Zer1, Protein zer-1 homolog in Rattus norvegicus [F1LQI6]

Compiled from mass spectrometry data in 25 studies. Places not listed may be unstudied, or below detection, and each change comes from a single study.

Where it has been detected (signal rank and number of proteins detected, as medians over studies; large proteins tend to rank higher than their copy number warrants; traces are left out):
• spinal cord [#1700 of 6700 (2 studies)]
• frontal cortex [#2200 of 5800 (2 studies, 1500 to 2900)]
• brain [#2400 of 6100 (2 studies, 840 to 3900)]
• hippocampus [#2800 of 5600 (5 studies, 2300 to 3400)]
• liver [#3200 of 5600 (2 studies, 1800 to 4600)]
• medial amygdala [#3000 of 4500 (1 study)]
• medial prefrontal cortex [#3000 of 4500 (1 study)]
• left atrium [#3500 of 5600 (1 study)]
• right atrium [#3600 of 5700 (1 study)]
• cerebellar white matter [#3300 of 4900 (1 study)]
• heart [#3200 of 4600 (3 studies, 2600 to 4700)]
• INS-1E cells [#5100 of 10000 (1 study)]
• neurointermediate lobe of pituitary [#4400 of 7400 (2 studies, 3800 to 5000)]
• cultured neuronal cells [#4300 of 6300 (1 study)]

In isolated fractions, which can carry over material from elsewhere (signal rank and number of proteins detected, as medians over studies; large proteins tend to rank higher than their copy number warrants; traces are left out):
• frontal cortex, synaptosomes [#1900 of 6700 (1 study)]

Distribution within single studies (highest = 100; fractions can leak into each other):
• fractions of INS-1E cells: cytoplasm 100, whole 37, nucleus 23, membranes 14

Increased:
• membrane-enriched fraction of rat L6 myoblast cell line differentiated into myotubes; 3 days of differentiation vs undifferentiated myoblasts: 1.4x (n=3)
• membrane-enriched fraction of rat L6 myoblast cell line differentiated into myotubes; 7-day myotubes vs undifferentiated myoblasts: 1.4x (n=3)

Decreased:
• rat alveolar macrophage NR8383 cells; iE-DAP (24 h) vs untreated: 1.5x (n=4)

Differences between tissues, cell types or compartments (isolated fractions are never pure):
• Rattus norvegicus INS-1E cells; cytoplasm vs total lysate: 1.9x higher (n=3)
• Rattus norvegicus INS-1E cells; membrane fraction vs total lysate: 3.2x lower (n=3)
• Rattus norvegicus INS-1E cells; nucleus vs total lysate: 1.7x lower (n=3)